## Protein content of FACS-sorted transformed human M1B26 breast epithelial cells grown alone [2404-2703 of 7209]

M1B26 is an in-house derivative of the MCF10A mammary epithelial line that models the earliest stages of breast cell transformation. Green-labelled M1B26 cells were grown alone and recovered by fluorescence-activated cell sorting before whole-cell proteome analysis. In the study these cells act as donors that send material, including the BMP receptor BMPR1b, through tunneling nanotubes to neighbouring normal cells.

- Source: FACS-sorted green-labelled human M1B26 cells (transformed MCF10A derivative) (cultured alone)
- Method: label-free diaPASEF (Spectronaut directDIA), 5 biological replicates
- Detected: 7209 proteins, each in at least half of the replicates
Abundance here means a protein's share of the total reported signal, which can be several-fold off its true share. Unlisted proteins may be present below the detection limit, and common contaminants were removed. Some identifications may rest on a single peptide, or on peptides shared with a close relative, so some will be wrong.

| Rank | Symbol | Description | Amount (ppm) | Seen in |
| --- | --- | --- | --- | --- |
| 2404 | THYN1 | Thymocyte nuclear protein 1 | 59 | 5/5 |
| 2405 | ERBIN | Erbin | 59 | 5/5 |
| 2406 | OGFR | Opioid growth factor receptor | 59 | 5/5 |
| 2407 | SDAD1 | Protein SDA1 homolog | 59 | 5/5 |
| 2408 | DNTTIP2 | Deoxynucleotidyltransferase terminal-interacting protein 2 | 59 | 5/5 |
| 2409 | NSUN4 | 5-cytosine rRNA methyltransferase NSUN4 | 59 | 5/5 |
| 2410 | SF3B6 | Splicing factor 3B subunit 6 | 59 | 5/5 |
| 2411 | S100A10 | Protein S100-A10 | 59 | 5/5 |
| 2412 | ZC3H11A | Zinc finger CCCH domain-containing protein 11A | 59 | 5/5 |
| 2413 | S100A9 | Protein S100-A9 | 59 | 5/5 |
| 2414 | GNL2 | Nucleolar GTP-binding protein 2 | 59 | 5/5 |
| 2415 | KIAA1217 | Sickle tail protein homolog | 59 | 5/5 |
| 2416 | MAPK14 | Mitogen-activated protein kinase 14 | 59 | 5/5 |
| 2417 | MPHOSPH10 | U3 small nucleolar ribonucleoprotein protein MPP10 | 58 | 5/5 |
| 2418 | LGALS7 | Galectin-7 | 58 | 5/5 |
| 2419 | SLC43A3 | Equilibrative nucleobase transporter 1 | 58 | 5/5 |
| 2420 | MACROH2A2 | Core histone macro-H2A.2 | 58 | 5/5 |
| 2421 | POLR3B | DNA-directed RNA polymerase III subunit RPC2 | 58 | 5/5 |
| 2422 | IGF2BP3 | Insulin-like growth factor 2 mRNA-binding protein 3 | 58 | 5/5 |
| 2423 | DCTD | Deoxycytidylate deaminase | 58 | 5/5 |
| 2424 | SUMF2 | Inactive C-alpha-formylglycine-generating enzyme 2 | 58 | 5/5 |
| 2425 | DIMT1 | Dimethyladenosine transferase | 58 | 5/5 |
| 2426 | MT-ND2 | NADH-ubiquinone oxidoreductase chain 2 | 58 | 4/5 |
| 2427 | UBE3A | Ubiquitin-protein ligase E3A | 58 | 5/5 |
| 2428 | SDHC | Succinate dehydrogenase cytochrome b560 subunit, mitochondrial | 58 | 5/5 |
| 2429 | RFC3 | Replication factor C subunit 3 | 58 | 5/5 |
| 2430 | PUM1 | Pumilio homolog 1 | 58 | 5/5 |
| 2431 | TAP1 | Antigen peptide transporter 1 | 58 | 5/5 |
| 2432 | UBR5 | E3 ubiquitin-protein ligase UBR5 | 58 | 5/5 |
| 2433 | CPSF3 | Cleavage and polyadenylation specificity factor subunit 3 | 58 | 5/5 |
| 2434 | BAG3 | BAG family molecular chaperone regulator 3 | 58 | 5/5 |
| 2435 | DDX10 | Probable ATP-dependent RNA helicase DDX10 | 58 | 5/5 |
| 2436 | PRKAA1 | 5'-AMP-activated protein kinase catalytic subunit alpha-1 | 58 | 5/5 |
| 2437 | CCDC6 | Coiled-coil domain-containing protein 6 | 58 | 5/5 |
| 2438 | FAHD1 | Oxaloacetate tautomerase FAHD1, mitochondrial | 58 | 5/5 |
| 2439 | TPD52L1 | Tumor protein D53 | 58 | 5/5 |
| 2440 | DDX41 | Probable ATP-dependent RNA helicase DDX41 | 58 | 5/5 |
| 2441 | FIS1 | Mitochondrial fission 1 protein | 57 | 5/5 |
| 2442 | COPS8 | COP9 signalosome complex subunit 8 | 57 | 5/5 |
| 2443 | WDR36 | WD repeat-containing protein 36 | 57 | 5/5 |
| 2444 | MMTAG2 | Multiple myeloma tumor-associated protein 2 | 57 | 5/5 |
| 2445 | TMEM167A | Protein kish-A | 57 | 5/5 |
| 2446 | CDC27 | Cell division cycle protein 27 homolog | 57 | 5/5 |
| 2447 | DHODH | Dihydroorotate dehydrogenase (quinone), mitochondrial | 57 | 5/5 |
| 2448 | SNAP29 | Synaptosomal-associated protein 29 | 57 | 5/5 |
| 2449 | ALDH16A1 | Aldehyde dehydrogenase family 16 member A1 | 57 | 5/5 |
| 2450 | PCCA | Propionyl-CoA carboxylase alpha chain, mitochondrial | 57 | 5/5 |
| 2451 | TRAM1 | Translocating chain-associated membrane protein 1 | 57 | 5/5 |
| 2452 | CUTC | Copper homeostasis protein cutC homolog | 57 | 5/5 |
| 2453 | AAGAB | Alpha- and gamma-adaptin-binding protein p34 | 57 | 5/5 |
| 2454 | LUZP1 | Leucine zipper protein 1 | 57 | 5/5 |
| 2455 | AGPAT5 | 1-acyl-sn-glycerol-3-phosphate acyltransferase epsilon | 57 | 5/5 |
| 2456 | CMAS | N-acylneuraminate cytidylyltransferase | 57 | 5/5 |
| 2457 | RIC8A | Chaperone Ric-8A | 57 | 5/5 |
| 2458 | FNTA | Protein farnesyltransferase/geranylgeranyltransferase type-1 subunit alpha | 57 | 5/5 |
| 2459 | NUP58 | Nucleoporin p58/p45 | 57 | 5/5 |
| 2460 | MROH8 | Protein MROH8 | 57 | 5/5 |
| 2461 | PBK | Lymphokine-activated killer T-cell-originated protein kinase | 56 | 5/5 |
| 2462 | CLCC1 | Chloride channel CLIC-like protein 1 | 56 | 5/5 |
| 2463 | CRNKL1 | Crooked neck-like protein 1 | 56 | 5/5 |
| 2464 | KIF15 | Kinesin-like protein KIF15 | 56 | 5/5 |
| 2465 | ALG8 | Dolichyl pyrophosphate Glc1Man9GlcNAc2 alpha-1,3-glucosyltransferase | 56 | 5/5 |
| 2466 | FRG1 | Protein FRG1 | 56 | 5/5 |
| 2467 | KDSR | 3-ketodihydrosphingosine reductase | 56 | 5/5 |
| 2468 | DNAAF10 | Dynein axonemal assembly factor 10 | 56 | 5/5 |
| 2469 | DECR2 | Peroxisomal 2,4-dienoyl-CoA reductase [(3E)-enoyl-CoA-producing] | 56 | 5/5 |
| 2470 | NFXL1 | NF-X1-type zinc finger protein NFXL1 | 56 | 5/5 |
| 2471 | SHC1 | SHC-transforming protein 1 | 56 | 5/5 |
| 2472 | SEC24B | Protein transport protein Sec24B | 56 | 5/5 |
| 2473 | COA6 | Cytochrome c oxidase assembly factor 6 homolog | 56 | 5/5 |
| 2474 | TMEM165 | Putative divalent cation/proton antiporter TMEM165 | 56 | 5/5 |
| 2475 | ACO1 | Cytoplasmic aconitate hydratase | 56 | 5/5 |
| 2476 | LYPLA2 | Acyl-protein thioesterase 2 | 56 | 5/5 |
| 2477 | ARMC10 | Armadillo repeat-containing protein 10 | 56 | 5/5 |
| 2478 | RHOT2 | Mitochondrial Rho GTPase 2 | 56 | 5/5 |
| 2479 | ORC2 | Origin recognition complex subunit 2 | 56 | 5/5 |
| 2480 | SF3B4 | Splicing factor 3B subunit 4 | 56 | 5/5 |
| 2481 | UBFD1 | Ubiquitin domain-containing protein UBFD1 | 56 | 5/5 |
| 2482 | AIFM2 | Ferroptosis suppressor protein 1 | 56 | 5/5 |
| 2483 | GTF3C3 | General transcription factor 3C polypeptide 3 | 56 | 5/5 |
| 2484 | FTO | Alpha-ketoglutarate-dependent dioxygenase FTO | 56 | 5/5 |
| 2485 | CDC123 | Translation initiation factor eIF2 assembly protein | 56 | 5/5 |
| 2486 | ARL6IP4 | ADP-ribosylation factor-like protein 6-interacting protein 4 | 56 | 5/5 |
| 2487 | EML4 | Echinoderm microtubule-associated protein-like 4 | 56 | 5/5 |
| 2488 | GMPPA | Mannose-1-phosphate guanylyltransferase regulatory subunit alpha | 56 | 5/5 |
| 2489 | GSTT2/GSTT2B | Glutathione S-transferase theta-2 | 55 | 5/5 |
| 2490 | TRNT1 | CCA tRNA nucleotidyltransferase 1, mitochondrial | 55 | 5/5 |
| 2491 | EMC8 | ER membrane protein complex subunit 8 | 55 | 5/5 |
| 2492 | CRTAP | Cartilage-associated protein | 55 | 5/5 |
| 2493 | MTIF2 | Translation initiation factor IF-2, mitochondrial | 55 | 5/5 |
| 2494 | CCDC86 | Coiled-coil domain-containing protein 86 | 55 | 5/5 |
| 2495 | MRPS24 | Small ribosomal subunit protein uS3m | 55 | 5/5 |
| 2496 | PSEN1 | Presenilin-1 | 55 | 5/5 |
| 2497 | AGK | Acylglycerol kinase, mitochondrial | 55 | 5/5 |
| 2498 | EPHA1 | Ephrin type-A receptor 1 | 55 | 5/5 |
| 2499 | GSN | Gelsolin | 55 | 5/5 |
| 2500 | SLC35F6 | Solute carrier family 35 member F6 | 55 | 5/5 |
| 2501 | FAT2 | Protocadherin Fat 2 | 55 | 5/5 |
| 2502 | LUC7L3 | Luc7-like protein 3 | 55 | 5/5 |
| 2503 | MRPL40 | Large ribosomal subunit protein mL40 | 55 | 5/5 |
| 2504 | PFDN6 | Prefoldin subunit 6 | 55 | 5/5 |
| 2505 | ADD3 | Gamma-adducin | 55 | 5/5 |
| 2506 | EPHB4 | Ephrin type-B receptor 4 | 55 | 5/5 |
| 2507 | TFB1M | Dimethyladenosine transferase 1, mitochondrial | 55 | 5/5 |
| 2508 | SAP30BP | SAP30-binding protein | 55 | 5/5 |
| 2509 | DPP7 | Dipeptidyl peptidase 2 | 55 | 5/5 |
| 2510 | PRMT3 | Protein arginine N-methyltransferase 3 | 55 | 5/5 |
| 2511 | FHOD1 | FH1/FH2 domain-containing protein 1 | 55 | 5/5 |
| 2512 | RGS22 | Regulator of G-protein signaling 22 | 55 | 5/5 |
| 2513 | NDUFAF7 | Protein arginine methyltransferase NDUFAF7, mitochondrial | 55 | 5/5 |
| 2514 | TMEM38B | Trimeric intracellular cation channel type B | 55 | 5/5 |
| 2515 | PTK2B | Protein-tyrosine kinase 2-beta | 55 | 5/5 |
| 2516 | EIF2B3 | Translation initiation factor eIF2B subunit gamma | 54 | 5/5 |
| 2517 | FMC1 | Protein FMC1 homolog | 54 | 5/5 |
| 2518 | THUMPD3 | tRNA (guanine(6)-N(2))-methyltransferase THUMP3 | 54 | 5/5 |
| 2519 | MRPL23 | Large ribosomal subunit protein uL23m | 54 | 5/5 |
| 2520 | GALNT3 | Polypeptide N-acetylgalactosaminyltransferase 3 | 54 | 5/5 |
| 2521 | MPZL1 | Myelin protein zero-like protein 1 | 54 | 5/5 |
| 2522 | GET4 | Golgi to ER traffic protein 4 homolog | 54 | 5/5 |
| 2523 | GMFB | Glia maturation factor beta | 54 | 5/5 |
| 2524 | UBE2E1 | Ubiquitin-conjugating enzyme E2 E1 | 54 | 5/5 |
| 2525 | TAOK1 | Serine/threonine-protein kinase TAO1 | 54 | 5/5 |
| 2526 | GNL1 | Guanine nucleotide-binding protein-like 1 | 54 | 5/5 |
| 2527 | PALLD | Palladin | 54 | 5/5 |
| 2528 | TTC27 | Tetratricopeptide repeat protein 27 | 54 | 5/5 |
| 2529 | MAP7 | Ensconsin | 54 | 5/5 |
| 2530 | PLXNB2 | Plexin-B2 | 54 | 5/5 |
| 2531 | CYB5A | Cytochrome b5 | 54 | 5/5 |
| 2532 | CNOT2 | CCR4-NOT transcription complex subunit 2 | 54 | 5/5 |
| 2533 | MPC2 | Mitochondrial pyruvate carrier 2 | 54 | 5/5 |
| 2534 | RAB35 | Ras-related protein Rab-35 | 54 | 5/5 |
| 2535 | ARFGEF1 | Brefeldin A-inhibited guanine nucleotide-exchange protein 1 | 54 | 5/5 |
| 2536 | TSC2 | Tuberin | 54 | 5/5 |
| 2537 | MAPK9 | Mitogen-activated protein kinase 9 | 54 | 5/5 |
| 2538 | SEPTIN10 | Septin-10 | 54 | 5/5 |
| 2539 | PPL | Periplakin | 54 | 5/5 |
| 2540 | CNPY3 | Protein canopy homolog 3 | 54 | 5/5 |
| 2541 | CC2D1A | Coiled-coil and C2 domain-containing protein 1A | 54 | 5/5 |
| 2542 | BAIAP2L1 | BAR/IMD domain-containing adapter protein 2-like 1 | 54 | 5/5 |
| 2543 | CLPTM1 | Putative lipid scramblase CLPTM1 | 54 | 5/5 |
| 2544 | CDC20 | Cell division cycle protein 20 homolog | 54 | 5/5 |
| 2545 | NDUFB1 | NADH dehydrogenase [ubiquinone] 1 beta subcomplex subunit 1 | 54 | 5/5 |
| 2546 | LIN7C | Protein lin-7 homolog C | 54 | 5/5 |
| 2547 | YY1 | Transcriptional repressor protein YY1 | 54 | 5/5 |
| 2548 | CDK7 | Cyclin-dependent kinase 7 | 54 | 5/5 |
| 2549 | WTAP | Pre-mRNA-splicing regulator WTAP | 53 | 5/5 |
| 2550 | RAD21 | Double-strand-break repair protein rad21 homolog | 53 | 5/5 |
| 2551 | CHLSN | Protein cholesin | 53 | 5/5 |
| 2552 | ATP2B4 | Plasma membrane calcium-transporting ATPase 4 | 53 | 5/5 |
| 2553 | DOCK7 | Dedicator of cytokinesis protein 7 | 53 | 5/5 |
| 2554 | PPIG | Peptidyl-prolyl cis-trans isomerase G | 53 | 5/5 |
| 2555 | FKBP15 | FK506-binding protein 15 | 53 | 5/5 |
| 2556 | PTPRA | Receptor-type tyrosine-protein phosphatase alpha | 53 | 5/5 |
| 2557 | STAG2 | Cohesin subunit SA-2 | 53 | 5/5 |
| 2558 | OSTF1 | Osteoclast-stimulating factor 1 | 53 | 5/5 |
| 2559 | ATP6V0A1 | V-type proton ATPase 116 kDa subunit a 1 | 53 | 5/5 |
| 2560 | NEMF | Ribosome quality control complex subunit NEMF | 53 | 5/5 |
| 2561 | CEPT1 | Choline/ethanolaminephosphotransferase 1 | 53 | 5/5 |
| 2562 | TMED4 | Transmembrane emp24 domain-containing protein 4 | 53 | 5/5 |
| 2563 | ADD1 | Alpha-adducin | 53 | 5/5 |
| 2564 | BCS1L | Mitochondrial chaperone BCS1 | 53 | 5/5 |
| 2565 | DBT | Lipoamide acyltransferase component of branched-chain alpha-keto acid dehydrogenase complex, mitochondrial | 53 | 5/5 |
| 2566 | FAS | Tumor necrosis factor receptor superfamily member 6 | 53 | 5/5 |
| 2567 | SLX9 | Ribosome biogenesis protein SLX9 homolog | 53 | 5/5 |
| 2568 | CTR9 | RNA polymerase-associated protein CTR9 homolog | 53 | 5/5 |
| 2569 | NOP53 | Ribosome biogenesis protein NOP53 | 53 | 5/5 |
| 2570 | SERF2 | Small EDRK-rich factor 2 | 53 | 5/5 |
| 2571 | AGL | Glycogen debranching enzyme | 53 | 5/5 |
| 2572 | MPDZ | Multiple PDZ domain protein | 53 | 5/5 |
| 2573 | CCDC47 | PAT complex subunit CCDC47 | 53 | 5/5 |
| 2574 | TUBG1 | Tubulin gamma-1 chain | 53 | 5/5 |
| 2575 | CDH1 | Cadherin-1 | 53 | 5/5 |
| 2576 | CES1 | Liver carboxylesterase 1 | 52 | 5/5 |
| 2577 | MAGT1 | Dolichyl-diphosphooligosaccharide--protein glycosyltransferase subunit MAGT1 | 52 | 5/5 |
| 2578 | RPRD1A | Regulation of nuclear pre-mRNA domain-containing protein 1A | 52 | 5/5 |
| 2579 | DCAKD | Dephospho-CoA kinase domain-containing protein | 52 | 5/5 |
| 2580 | HBS1L | HBS1-like protein | 52 | 5/5 |
| 2581 | CDC37L1 | Hsp90 co-chaperone Cdc37-like 1 | 52 | 5/5 |
| 2582 | NCAPG | Condensin complex subunit 3 | 52 | 5/5 |
| 2583 | DOCK5 | Dedicator of cytokinesis protein 5 | 52 | 5/5 |
| 2584 | RRAGA | Ras-related GTP-binding protein A | 52 | 5/5 |
| 2585 | WARS2 | Tryptophan--tRNA ligase, mitochondrial | 52 | 5/5 |
| 2586 | DDX52 | Probable ATP-dependent RNA helicase DDX52 | 52 | 5/5 |
| 2587 | SMARCC2 | SWI/SNF complex subunit SMARCC2 | 52 | 5/5 |
| 2588 | PALS2 | Protein PALS2 | 52 | 5/5 |
| 2589 | SLC45A1 | Proton-associated sugar transporter A | 52 | 5/5 |
| 2590 | RPA3 | Replication protein A 14 kDa subunit | 52 | 5/5 |
| 2591 | MST1R | Macrophage-stimulating protein receptor | 52 | 5/5 |
| 2592 | DST | Dystonin | 52 | 5/5 |
| 2593 | OSTC | Oligosaccharyltransferase complex subunit OSTC | 52 | 5/5 |
| 2594 | BRD4 | Bromodomain-containing protein 4 | 52 | 5/5 |
| 2595 | PHC2 | Polyhomeotic-like protein 2 | 52 | 5/5 |
| 2596 | BPNT2 | Golgi-resident adenosine 3',5'-bisphosphate 3'-phosphatase | 52 | 5/5 |
| 2597 | SNCA | Alpha-synuclein | 52 | 5/5 |
| 2598 | HTRA2 | Serine protease HTRA2, mitochondrial | 52 | 5/5 |
| 2599 | UBE2D1 | Ubiquitin-conjugating enzyme E2 D1 | 52 | 5/5 |
| 2600 | DHRS4 | Dehydrogenase/reductase SDR family member 4 | 52 | 5/5 |
| 2601 | JUNB | Transcription factor JunB | 52 | 5/5 |
| 2602 | THNSL1 | Threonine synthase-like 1 | 52 | 5/5 |
| 2603 | FAM210A | Protein FAM210A | 52 | 5/5 |
| 2604 | ATP13A1 | Endoplasmic reticulum transmembrane helix translocase | 52 | 5/5 |
| 2605 | RABIF | Guanine nucleotide exchange factor MSS4 | 52 | 5/5 |
| 2606 | FAM50A | Protein FAM50A | 52 | 5/5 |
| 2607 | SCAF4 | SR-related and CTD-associated factor 4 | 52 | 5/5 |
| 2608 | GPX8 | Probable glutathione peroxidase 8 | 52 | 5/5 |
| 2609 | TRAPPC4 | Trafficking protein particle complex subunit 4 | 51 | 5/5 |
| 2610 | TEFM | Transcription elongation factor, mitochondrial | 51 | 5/5 |
| 2611 | DHPS | Deoxyhypusine synthase | 51 | 5/5 |
| 2612 | AP3M2 | AP-3 complex subunit mu-2 | 51 | 5/5 |
| 2613 | SMPD4 | Sphingomyelin phosphodiesterase 4 | 51 | 5/5 |
| 2614 | CA2 | Carbonic anhydrase 2 | 51 | 5/5 |
| 2615 | MAPKAPK2 | MAP kinase-activated protein kinase 2 | 51 | 5/5 |
| 2616 | MRPL20 | Large ribosomal subunit protein bL20m | 51 | 5/5 |
| 2617 | CZIB | CXXC motif containing zinc binding protein | 51 | 5/5 |
| 2618 | PDXDC1 | Pyridoxal-dependent decarboxylase domain-containing protein 1 | 51 | 5/5 |
| 2619 | BCL2L13 | Bcl-2-like protein 13 | 51 | 5/5 |
| 2620 | GBF1 | Golgi-specific brefeldin A-resistance guanine nucleotide exchange factor 1 | 51 | 5/5 |
| 2621 | WDR70 | WD repeat-containing protein 70 | 51 | 5/5 |
| 2622 | UBR2 | E3 ubiquitin-protein ligase UBR2 | 51 | 5/5 |
| 2623 | NCEH1 | Neutral cholesterol ester hydrolase 1 | 51 | 5/5 |
| 2624 | MRPL27 | Large ribosomal subunit protein bL27m | 51 | 5/5 |
| 2625 | SLC25A15 | Mitochondrial ornithine transporter 1 | 51 | 5/5 |
| 2626 | SH3BGRL | Adapter SH3BGRL | 51 | 5/5 |
| 2627 | GLA | Alpha-galactosidase A | 51 | 5/5 |
| 2628 | UBXN7 | UBX domain-containing protein 7 | 51 | 5/5 |
| 2629 | METTL1 | tRNA (guanine-N(7)-)-methyltransferase | 51 | 5/5 |
| 2630 | VPS35L | VPS35 endosomal protein-sorting factor-like | 51 | 5/5 |
| 2631 | PHLDA2 | Pleckstrin homology-like domain family A member 2 | 51 | 5/5 |
| 2632 | DDAH1 | N(G),N(G)-dimethylarginine dimethylaminohydrolase 1 | 51 | 5/5 |
| 2633 | ARPP19 | cAMP-regulated phosphoprotein 19 | 51 | 5/5 |
| 2634 | SRC | Proto-oncogene tyrosine-protein kinase Src | 51 | 5/5 |
| 2635 | PYM1 | Partner of Y14 and mago | 51 | 5/5 |
| 2636 | NAA25 | N-alpha-acetyltransferase 25, NatB auxiliary subunit | 51 | 5/5 |
| 2637 | WASHC4 | WASH complex subunit 4 | 51 | 5/5 |
| 2638 | UTP3 | Something about silencing protein 10 | 51 | 5/5 |
| 2639 | TRMT5 | tRNA (guanine(37)-N(1))-methyltransferase | 51 | 5/5 |
| 2640 | RTKN | Rhotekin | 51 | 5/5 |
| 2641 | GNAS | Guanine nucleotide-binding protein G(s) subunit alpha isoforms short | 51 | 5/5 |
| 2642 | MMGT1 | ER membrane protein complex subunit 5 | 51 | 5/5 |
| 2643 | DNMT1 | DNA (cytosine-5)-methyltransferase 1 | 51 | 5/5 |
| 2644 | ZPR1 | Zinc finger protein ZPR1 | 50 | 5/5 |
| 2645 | DIP2B | Disco-interacting protein 2 homolog B | 50 | 5/5 |
| 2646 | CFDP1 | Craniofacial development protein 1 | 50 | 5/5 |
| 2647 | HEBP1 | Heme-binding protein 1 | 50 | 5/5 |
| 2648 | ABCB10 | ATP-binding cassette sub-family B member 10, mitochondrial | 50 | 5/5 |
| 2649 | CD63 | CD63 antigen | 50 | 5/5 |
| 2650 | PQBP1 | Polyglutamine-binding protein 1 | 50 | 5/5 |
| 2651 | PAFAH1B3 | Platelet-activating factor acetylhydrolase IB subunit alpha1 | 50 | 5/5 |
| 2652 | GSDME | Gasdermin-E | 50 | 5/5 |
| 2653 | PON2 | Serum paraoxonase/arylesterase 2 | 50 | 5/5 |
| 2654 | FTSJ3 | pre-rRNA 2'-O-ribose RNA methyltransferase FTSJ3 | 50 | 5/5 |
| 2655 | EXOSC1 | Exosome complex component CSL4 | 50 | 5/5 |
| 2656 | BCL10 | B-cell lymphoma/leukemia 10 | 50 | 5/5 |
| 2657 | ADSS1 | Adenylosuccinate synthetase isozyme 1 | 50 | 5/5 |
| 2658 | TRUB1 | Pseudouridylate synthase TRUB1 | 50 | 5/5 |
| 2659 | TIMP1 | Metalloproteinase inhibitor 1 | 50 | 5/5 |
| 2660 | SCAMP1 | Secretory carrier-associated membrane protein 1 | 50 | 5/5 |
| 2661 | DCAF13 | DDB1- and CUL4-associated factor 13 | 50 | 5/5 |
| 2662 | MPRIP | Myosin phosphatase Rho-interacting protein | 50 | 5/5 |
| 2663 | MAP7D1 | MAP7 domain-containing protein 1 | 50 | 5/5 |
| 2664 | NUP35 | Nucleoporin NUP35 | 50 | 5/5 |
| 2665 | ADI1 | Acireductone dioxygenase | 50 | 5/5 |
| 2666 | RFC1 | Replication factor C subunit 1 | 50 | 5/5 |
| 2667 | MAPK13 | Mitogen-activated protein kinase 13 | 50 | 5/5 |
| 2668 | WDR26 | WD repeat-containing protein 26 | 50 | 5/5 |
| 2669 | IBA57 | Iron-sulfur cluster assembly factor IBA57, mitochondrial | 50 | 5/5 |
| 2670 | STK10 | Serine/threonine-protein kinase 10 | 50 | 5/5 |
| 2671 | ALDH1L2 | Mitochondrial 10-formyltetrahydrofolate dehydrogenase | 50 | 5/5 |
| 2672 | PARP12 | Protein mono-ADP-ribosyltransferase PARP12 | 49 | 5/5 |
| 2673 | THOC6 | THO complex subunit 6 | 49 | 5/5 |
| 2674 | PHIP | PH-interacting protein | 49 | 5/5 |
| 2675 | HEXIM1 | Protein HEXIM1 | 49 | 5/5 |
| 2676 | MEAK7 | MTOR-associated protein MEAK7 | 49 | 5/5 |
| 2677 | TKFC | Triokinase/FMN cyclase | 49 | 5/5 |
| 2678 | CASP3 | Caspase-3 | 49 | 5/5 |
| 2679 | TOMM34 | Mitochondrial import receptor subunit TOM34 | 49 | 5/5 |
| 2680 | COX20 | Cytochrome c oxidase assembly protein COX20, mitochondrial | 49 | 5/5 |
| 2681 | MYO1E | Unconventional myosin-Ie | 49 | 5/5 |
| 2682 | RPP38 | Ribonuclease P protein subunit p38 | 49 | 5/5 |
| 2683 | DIDO1 | Death-inducer obliterator 1 | 49 | 5/5 |
| 2684 | HAX1 | HCLS1-associated protein X-1 | 49 | 5/5 |
| 2685 | NT5C2 | Cytosolic purine 5'-nucleotidase | 49 | 5/5 |
| 2686 | ASCC1 | Activating signal cointegrator 1 complex subunit 1 | 49 | 5/5 |
| 2687 | PCBD2 | Pterin-4-alpha-carbinolamine dehydratase 2 | 49 | 5/5 |
| 2688 | CGAS | Cyclic GMP-AMP synthase | 49 | 5/5 |
| 2689 | GNPNAT1 | Glucosamine 6-phosphate N-acetyltransferase | 49 | 5/5 |
| 2690 | PDCD5 | Programmed cell death protein 5 | 49 | 5/5 |
| 2691 | VPS26B | Vacuolar protein sorting-associated protein 26B | 49 | 5/5 |
| 2692 | PIK3C2A | Phosphatidylinositol 4-phosphate 3-kinase C2 domain-containing subunit alpha | 49 | 5/5 |
| 2693 | FASTKD5 | FAST kinase domain-containing protein 5, mitochondrial | 49 | 5/5 |
| 2694 | VPS25 | Vacuolar protein-sorting-associated protein 25 | 49 | 5/5 |
| 2695 | HIGD1A | HIG1 domain family member 1A, mitochondrial | 49 | 5/5 |
| 2696 | RASA1 | Ras GTPase-activating protein 1 | 49 | 5/5 |
| 2697 | HMGCL | Hydroxymethylglutaryl-CoA lyase, mitochondrial | 49 | 5/5 |
| 2698 | LCLAT1 | Lysocardiolipin acyltransferase 1 | 49 | 5/5 |
| 2699 | POLR2K | DNA-directed RNA polymerases I, II, and III subunit RPABC4 | 49 | 5/5 |
| 2700 | CHD8 | Chromodomain-helicase-DNA-binding protein 8 | 49 | 5/5 |
| 2701 | PPP4R3A | Serine/threonine-protein phosphatase 4 regulatory subunit 3A | 49 | 5/5 |
| 2702 | RABGGTB | Geranylgeranyl transferase type-2 subunit beta | 49 | 5/5 |
| 2703 | TAB1 | TGF-beta-activated kinase 1 and MAP3K7-binding protein 1 | 49 | 5/5 |